# Effect of CDK9 inhibition on RNA polymerase II-associated proteins in human THP-1 leukaemia cells

RNA polymerase II immunoprecipitates from nuclear and chromatin lysates of THP-1 acute monocytic leukaemia cells were compared between cells treated with AZ5576 and cells given DMSO vehicle. AZ5576 is a selective inhibitor of CDK9, the kinase of P-TEFb, which phosphorylates the polymerase and the elongation factor DSIF to release paused polymerase into productive elongation.

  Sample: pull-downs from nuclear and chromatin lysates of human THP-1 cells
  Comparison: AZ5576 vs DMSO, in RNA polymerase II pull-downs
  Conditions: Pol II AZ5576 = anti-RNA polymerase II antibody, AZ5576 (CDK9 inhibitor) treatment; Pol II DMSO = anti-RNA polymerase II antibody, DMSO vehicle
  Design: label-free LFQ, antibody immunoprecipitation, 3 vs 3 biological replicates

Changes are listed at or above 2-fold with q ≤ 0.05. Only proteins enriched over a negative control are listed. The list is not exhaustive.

Of 598 proteins tested, 1 was higher and 2 lower in “Pol II AZ5576” than in “Pol II DMSO”.

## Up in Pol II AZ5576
Ribosomal L1 domain-containing protein 1 (RSL1D1): 2.7-fold, 3/3 agree.

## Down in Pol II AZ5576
Transcription elongation factor SPT6 (SUPT6H): 2.3-fold, 3/3 agree; Transcription elongation factor SPT5 (SUPT5H): 2.2-fold, 3/3 agree.

The elongation factors SPT5, a DSIF subunit and a direct CDK9 substrate, and SPT6, a histone chaperone that joins elongating polymerase, were less associated with the polymerase after CDK9 inhibition. This fits fewer polymerases entering elongation. The changes are modest and not uniform across replicates.